Sodium:solute symporter family protein (PP_1743), Pseudomonas putida

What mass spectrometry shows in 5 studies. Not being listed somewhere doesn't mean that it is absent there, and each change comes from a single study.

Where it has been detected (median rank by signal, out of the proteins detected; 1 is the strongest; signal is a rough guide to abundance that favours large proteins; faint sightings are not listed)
  cultured cells	rank 1100 of 1800 (4 studies, 760 to 1200)

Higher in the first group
  gacA deletion vs parent strain [engineered Pseudomonas putida KT2440 strain 2162 cells]: 2.5x (n=4)
  acetate vs glucose as carbon source [Pseudomonas putida KT2440 wild-type strain cultures]: 28x (n=3)
  gacA E197K and fabB L77P double mutant vs parental strain, both grown in 100 mM acetate [genome-reduced Pseudomonas putida KT2440 SEM1.4 cells grown on acetate minimal medium]: 1.9x (n=4)

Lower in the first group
  48 h vs 8 h in deepwell plates [Pseudomonas putida KT2440 engineered strain 2595]: quantified only in deepwell 8 h (n=3)